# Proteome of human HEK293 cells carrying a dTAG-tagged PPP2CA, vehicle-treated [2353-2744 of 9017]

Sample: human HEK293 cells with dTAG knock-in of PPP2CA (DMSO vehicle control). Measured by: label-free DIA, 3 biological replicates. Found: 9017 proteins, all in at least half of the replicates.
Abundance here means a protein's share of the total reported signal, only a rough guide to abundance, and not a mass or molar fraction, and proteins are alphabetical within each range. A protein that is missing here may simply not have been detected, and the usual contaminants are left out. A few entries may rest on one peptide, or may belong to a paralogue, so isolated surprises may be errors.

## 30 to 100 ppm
- AACS [Q86V21]
- AAGAB [Q6PD74]
- AARS2 [Q5JTZ9]
- ABI2 [Q9NYB9]
- ACSL1 [P33121]
- ADD1 [P35611]
- AGTRAP [Q6RW13]
- AK6 [Q9Y3D8]
- AKAP1 [Q92667]
- ALG6 [Q9Y672]
- ALG8 [Q9BVK2]
- ALKBH5 [Q6P6C2]
- ANAPC1 [Q9H1A4]
- ANK3 [Q12955]
- ANKHD1/ANKRD17 [Q8IWZ3]
- ANKRD17 [O75179]
- AP1S1/AP1S2 [P61966]
- APLP2 [Q06481]
- AQR [O60306]
- ARAF/BRAF/RAF1 [P10398]
- ARHGEF7 [Q14155]
- ARL6IP4 [Q66PJ3]
- ARRB2 [P32121]
- ASPSCR1 [Q9BZE9]
- ATG4B [Q9Y4P1]
- ATP6AP1 [Q15904]
- ATP6V0C [P27449]
- ATP6V1C1 [P21283]
- AUP1 [Q9Y679]
- BABAM2 [Q9NXR7]
- BAZ1A [Q9NRL2]
- BICD2 [Q8TD16]
- BPNT2 [Q9NX62]
- BTAF1 [O14981]
- C12orf29
- C1orf122 [Q6ZSJ8]
- C3 [P01024]
- C8orf33 [Q9H7E9]
- CALD1 [Q05682]
- CAMK2D [Q13557]
- CARS2 [Q9HA77]
- CASP7 [P55210]
- CCDC134 [Q9H6E4]
- CCDC86 [Q9H6F5]
- CCNK [O75909]
- CCS [O14618]
- CDC16 [Q13042]
- CDC40 [O60508]
- CDK5RAP3 [Q96JB5]
- CDK6 [Q00534]
- CDK9 [P50750]
- CFDP1 [Q9UEE9]
- CHAMP1 [Q96JM3]
- CHP1 [Q99653]
- CKS1B [P61024]
- CLASP1/CLASP2 [Q7Z460]
- CLASP2 [O75122]
- CLPTM1L [Q96KA5]
- CMTR1 [Q8N1G2]
- CNOT11 [Q9UKZ1]
- COPG2 [Q9UBF2]
- COPS7A [Q9UBW8]
- COPS8 [Q99627]
- COQ6 [Q9Y2Z9]
- COX15 [Q7KZN9]
- CPD [O75976]
- CPSF3 [Q9UKF6]
- CRABP2 [P29373]
- CSNK1D/CSNK1E [P48730]
- CTR9 [Q6PD62]
- CXADR [P78310]
- CYB5B [O43169]
- DBR1 [Q9UK59]
- DDRGK1 [Q96HY6]
- DDX52 [Q9Y2R4]
- DESI1 [Q6ICB0]
- DHRS4 [Q9BTZ2]
- DHX33 [Q9H6R0]
- DHX37 [Q8IY37]
- DHX40 [Q8IX18]
- DHX57 [Q6P158]
- DMXL2 [Q8TDJ6]
- DNAJC11 [Q9NVH1]
- DOHH [Q9BU89]
- DPYSL5 [Q9BPU6]
- DSG2 [Q14126]
- DUSP9 [Q99956]
- ECHDC1 [Q9NTX5]
- EDC4 [Q6P2E9]
- EHD1/EHD3/EHD4 [Q9H4M9]
- EHD4 [Q9H223]
- EIF4EBP1 [Q13541]
- EIF4G3 [O43432]
- ELMOD2 [Q8IZ81]
- ELP3 [Q9H9T3]
- EMC6 [Q9BV81]
- EML2 [O95834]
- ENY2 [Q9NPA8]
- ERICH5 [Q6P6B1]
- EXOSC1 [Q9Y3B2]
- EXOSC4 [Q9NPD3]
- FAM120A [Q9NZB2]
- FANCI [Q9NVI1]
- FAR1 [Q8WVX9]
- FARP2 [O94887]
- FKBP9 [O95302]
- FOXK1 [P85037]
- GABPA [Q06546]
- GAL [P22466]
- GALK2 [Q01415]
- GATAD2A [Q86YP4]
- GEMIN4 [P57678]
- GFUS [Q13630]
- GMPPA [Q96IJ6]
- GNAI2 [P04899]
- GNAQ [P50148]
- GNE [Q9Y223]
- GOLGB1 [Q14789]
- GPKOW [Q92917]
- GPR89A/GPR89B [B7ZAQ6]
- GRAMD1C [Q8IYS0]
- GSN [P06396]
- GTF3C3 [Q9Y5Q9]
- GTPBP1 [O00178]
- H3-3A/H3C1/H3C15 [P84243]
- HACL1 [Q9UJ83]
- HDHD2 [Q9H0R4]
- HEXA [P06865]
- HEXIM1 [O94992]
- HGS [O14964]
- HIBCH [Q6NVY1]
- HIKESHI [Q53FT3]
- HINT2 [Q9BX68]
- HIRIP3 [Q9BW71]
- HLCS [P50747]
- HNRNPLL [Q8WVV9]
- HYI [Q5T013]
- ICMT [O60725]
- IFT27 [Q9BW83]
- IKBIP [Q70UQ0]
- INTS3 [Q68E01]
- IRGQ [Q8WZA9]
- ITGA5 [P08648]
- ITGAE [P38570]
- ITSN1 [Q15811]
- IVD [P26440]
- KBTBD11 [O94819]
- KDM1A [O60341]
- KDM2A [Q9Y2K7]
- KIF16B [Q96L93]
- KIF20B [Q96Q89]
- KIF4A [O95239]
- KLC2 [Q9H0B6]
- LANCL2 [Q9NS86]
- LCLAT1 [Q6UWP7]
- LCMT1 [Q9UIC8]
- LEMD2 [Q8NC56]
- LGALS3 [P17931]
- LIG1 [P18858]
- LLPH [Q9BRT6]
- LMAN2L [Q9H0V9]
- LRBA [P50851]
- LRPAP1 [P30533]
- LRRC57 [Q8N9N7]
- LSG1 [Q9H089]
- LXN [Q9BS40]
- LYPLA2 [O95372]
- LYPLAL1 [Q5VWZ2]
- LYRM2 [Q9NU23]
- LYRM7 [Q5U5X0]
- MAP2K2 [P36507]
- MAP3K4 [Q9Y6R4]
- MAP4K3 [Q8IVH8]
- MAP4K4/MINK1/TNIK [O95819]
- MAZ [P56270]
- MBIP [Q9NS73]
- MCFD2 [Q8NI22]
- MED27 [Q6P2C8]
- MEPCE [Q7L2J0]
- METAP2 [P50579]
- MFAP1 [P55081]
- MMAB [Q96EY8]
- MORC3 [Q14149]
- MRFAP1 [Q9Y605]
- MRPL11 [Q9Y3B7]
- MRPL20 [Q9BYC9]
- MRPL23 [Q16540]
- MRPL37 [Q9BZE1]
- MRPL38 [Q96DV4]
- MRPL44 [Q9H9J2]
- MRPL55 [Q7Z7F7]
- MRPS15 [P82914]
- MRPS24 [Q96EL2]
- MRPS25 [P82663]
- MRPS5 [P82675]
- MRPS6 [P82932]
- MT-ATP8 [P03928]
- MTCH1 [Q9NZJ7]
- MTX1 [Q13505]
- MTX2 [O75431]
- MYO18A
- MYO1D [O94832]
- MYO3B [Q8WXR4]
- NACC1 [Q96RE7]
- NAGK [Q9UJ70]
- NDUFA10 [O95299]
- NDUFA7 [O95182]
- NDUFB6 [O95139]
- NDUFB7 [P17568]
- NDUFS5 [O43920]
- NDUFS6 [O75380]
- NELFA [Q9H3P2]
- NELFB [Q8WX92]
- NFU1 [Q9UMS0]
- NFYC [Q13952]
- NIPSNAP2 [O75323]
- NOL9 [Q5SY16]
- NOMO2 [Q5JPE7]
- NOP53 [Q9NZM5]
- NOSIP [Q9Y314]
- NRBP1 [Q9UHY1]
- NSUN5 [Q96P11]
- NT5C3B [Q969T7]
- NT5DC2 [Q9H857]
- NUDT11 [Q96G61]
- NUDT19 [A8MXV4]
- NUP214 [P35658]
- NXF1 [Q9UBU9]
- OCRL [Q01968]
- OGFR [Q9NZT2]
- ORC5 [O43913]
- OXCT1 [P55809]
- P3H1 [Q32P28]
- PACSIN3 [Q9UKS6]
- PARN [O95453]
- PARP2 [Q9UGN5]
- PATL1 [Q86TB9]
- PBRM1 [Q86U86]
- PCYT1A [P49585]
- PDCL3 [Q9H2J4]
- PDE6D [O43924]
- PDIA5 [Q14554]
- PEA15 [Q15121]
- PELO [Q9BRX2]
- PIH1D1 [Q9NWS0]
- PITHD1 [Q9GZP4]
- PLCG1 [P19174]
- PLK1 [P53350]
- PLOD3 [O60568]
- POLD3 [Q15054]
- POLDIP3 [Q9BY77]
- POLR1F [Q3B726]
- POLR2I [P36954]
- PPHLN1 [Q8NEY8]
- PPIE [Q9UNP9]
- PPP2R5C/PPP2R5D [Q13362]
- PPWD1 [Q96BP3]
- PRAF2 [O60831]
- PRC1 [O43663]
- PRCP [P42785]
- PREPL [Q4J6C6]
- PSME4 [Q14997]
- PSMG2 [Q969U7]
- PSMG3 [Q9BT73]
- PTBP3 [O95758]
- PTP4A1/PTP4A2 [Q93096]
- PTRHD1 [Q6GMV3]
- PUM3 [Q15397]
- PYM1 [Q9BRP8]
- QDPR [P09417]
- QRICH1 [Q2TAL8]
- QRSL1 [Q9H0R6]
- RAB11FIP1 [Q6WKZ4]
- RAB32 [Q13637]
- RAB3GAP1 [Q15042]
- RAB3GAP2 [Q9H2M9]
- RAB8B [Q92930]
- RABIF [P47224]
- RABL3 [Q5HYI8]
- RACGAP1 [Q9H0H5]
- RBM12B [Q8IXT5]
- RBM15 [Q96T37]
- RBM22 [Q9NW64]
- RBM33 [Q96EV2]
- RCN2 [Q14257]
- RELCH [Q9P260]
- REXO4 [Q9GZR2]
- RFT1 [Q96AA3]
- RIC8A [Q9NPQ8]
- RIDA [P52758]
- RIOX2 [Q8IUF8]
- RNASEH2B [Q5TBB1]
- RNF20 [Q5VTR2]
- RNF25 [Q96BH1]
- RNMT [O43148]
- ROCK2 [O75116]
- RPIA [P49247]
- RPP25L [Q8N5L8]
- RPRD1A [Q96P16]
- RPS6KB1 [P23443]
- RRAGC/RRAGD [Q9HB90]
- RRBP1 [Q9P2E9]
- RTF1 [Q92541]
- RTL8A [Q9BWD3]
- SAAL1 [Q96ER3]
- SCD [O00767]
- SCLY [Q96I15]
- SCO1 [O75880]
- SCRIB
- SCYL1 [Q96KG9]
- SEC24B [O95487]
- SEH1L [Q96EE3]
- SELENOF [O60613]
- SERPING1 [P05155]
- SGPL1 [O95470]
- SH3BGRL2 [Q9UJC5]
- SHPK [Q9UHJ6]
- SHPRH [Q149N8]
- SIGMAR1 [Q99720]
- SLAIN2 [Q9P270]
- SLC25A10 [Q9UBX3]
- SLC27A4 [Q6P1M0]
- SMAP1 [Q8IYB5]
- SMARCAD1 [Q9H4L7]
- SMARCD1/SMARCD2/SMARCD3 [Q96GM5]
- SMIM20 [Q8N5G0]
- SNF8 [Q96H20]
- SNRNP27 [Q8WVK2]
- SNX5 [Q9Y5X3]
- SOAT1 [P35610]
- SPAG7 [O75391]
- SPART [Q8N0X7]
- SPCS1 [Q9Y6A9]
- SPTLC1 [O15269]
- SREK1 [Q8WXA9]
- SSNA1 [O43805]
- SSR3 [Q9UNL2]
- STAT1 [P42224]
- STK39 [Q9UEW8]
- STRIP1 [Q5VSL9]
- STX12 [Q86Y82]
- SUGP2 [Q8IX01]
- SULT1A3/SULT1A4 [P0DMM9]
- SURF2 [Q15527]
- SYMPK [Q92797]
- TACC3 [Q9Y6A5]
- TASOR [Q9UK61]
- TBCB [Q99426]
- TBCD [Q9BTW9]
- TENM3 [Q9P273]
- TFB1M [Q8WVM0]
- TFIP11 [Q9UBB9]
- THOC1 [Q96FV9]
- THOC5 [Q13769]
- THOC6 [Q86W42]
- THOC7 [Q6I9Y2]
- THUMPD1 [Q9NXG2]
- TLE3 [Q04726]
- TMED1 [Q13445]
- TMEM70 [Q9BUB7]
- TOE1 [Q96GM8]
- TPP1 [O14773]
- TRAF2 [Q12933]
- TRAPPC4 [Q9Y296]
- TRIP12 [Q14669]
- TRIT1 [Q9H3H1]
- TSG101 [Q99816]
- TTC4 [O95801]
- TUBAL3 [A6NHL2]
- TUBGCP2 [Q9BSJ2]
- UBA5 [Q9GZZ9]
- UBLCP1 [Q8WVY7]
- UBQLN2 [Q9UHD9]
- UBR4 [Q5T4S7]
- UCK1/UCK2 [Q9HA47]
- UFC1 [Q9Y3C8]
- UGT8 [Q16880]
- UNC119/UNC119B [Q13432]
- UNG [P13051]
- VIRMA [Q69YN4]
- WAPL [Q7Z5K2]
- WASF2 [Q9Y6W5]
- WASL [O00401]
- WDR33 [Q9C0J8]
- WDR46 [O15213]
- WDR61
- WEE1 [P30291]
- WNK1/WNK2 [Q9H4A3]
- YARS2 [Q9Y2Z4]
- ZC3H4 [Q9UPT8]
- ZC3HAV1L [Q96H79]
- ZNF593 [O00488]